RACK1 WD_REPEATS_REGION domain-containing protein in Cavia porcellus

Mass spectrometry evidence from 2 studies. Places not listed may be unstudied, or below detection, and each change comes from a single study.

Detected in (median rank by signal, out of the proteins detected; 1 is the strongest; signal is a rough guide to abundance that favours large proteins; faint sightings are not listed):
* sclera — no. 300 of 6100 (1 study)
* retina — no. 330 of 6600 (1 study)
* choroid — no. 340 of 6700 (1 study)
* cochlea — no. 380 of 1300 (1 study)